Lumican (ROHU_026584), Labeo rohita

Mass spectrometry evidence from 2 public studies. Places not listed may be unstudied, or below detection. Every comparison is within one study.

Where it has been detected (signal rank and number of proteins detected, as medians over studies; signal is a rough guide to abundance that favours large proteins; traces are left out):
  intestine — rank 170 of 2000 (1 study)
  kidney — rank 120 of 820 (1 study)
  kidney (Labeo rohita with Edwardsiella tarda) — rank 130 of 660 (1 study)